Bacillus subtilis Citrate synthase 2 (citZ)

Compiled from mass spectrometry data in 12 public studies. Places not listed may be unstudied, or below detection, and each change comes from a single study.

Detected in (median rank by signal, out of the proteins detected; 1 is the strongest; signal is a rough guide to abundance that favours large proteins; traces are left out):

- cultured cells [rank 130 of 1700 (7 studies, 25 to 970)]
- pellicle biofilm [rank 290 of 2500 (1 study)]
- spores and germinating cells [rank 550 of 1500 (1 study)]
- spores [rank 830 of 1300 (1 study)]

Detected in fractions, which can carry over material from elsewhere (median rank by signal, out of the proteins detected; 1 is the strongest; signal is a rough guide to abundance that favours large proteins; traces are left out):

- cultured cells, soluble fraction [rank 110 of 1700 (1 study)]
- cultured cells, cytosol [rank 90 of 930 (2 studies, 27 to 150)]

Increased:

- 3% ethanol (60 min) vs untreated [Bacillus subtilis PY79 wild-type cells]: 13× (n=3)
- 3% ethanol (60 min) vs untreated, in stressosome deletion strain [Bacillus subtilis PY79 cells with clean deletion of rsbRA-rsbS and all other stressosome components]: 9× (n=3)
- 3% ethanol (60 min) vs untreated, in rsbRA/rsbS stop-codon strain [Bacillus subtilis PY79 cells with stop codons in rsbRA and rsbS and deletion of other stressosome components]: 7.1× (n=3)
- 60 min at 54 °C vs before heat shock, wild type [Bacillus subtilis cultures grown in LB medium at 37 °C]: 3.1× (n=3)
- transition phase vs late exponential phase, wild type [Bacillus subtilis 168 cells grown in LB]: 3.6× (n=4)
- transition phase vs late exponential phase, ymcA deletion [Bacillus subtilis 168 cells grown in LB]: 6.5× (n=4)
- transition phase vs late exponential phase, (p)ppGpp0 mutant [Bacillus subtilis 168 cells grown in LB]: 2.4× (n=4)
- transition phase vs late exponential phase, (p)ppGpp0 ymcA double mutant [Bacillus subtilis 168 cells grown in LB]: 3.4× (n=4)
- 20 h vs 8 h of biofilm growth [pellicle biofilm of Bacillus subtilis NCIB 3610]: 3.4× (n=3)
- 32 h vs 8 h of biofilm growth [pellicle biofilm of Bacillus subtilis NCIB 3610]: 3.2× (n=3)

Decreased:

- ymcA deletion vs wild type, 60 min after shift to 54 °C [Bacillus subtilis cultures grown in LB medium at 37 °C]: 3.3× (n=3)
- ymcA deletion vs wild type, late exponential phase [Bacillus subtilis 168 cells grown in LB]: 2.2× (n=4)
- ymcA deletion vs (p)ppGpp0 parent, late exponential phase [Bacillus subtilis 168 cells grown in LB]: 3× (n=4)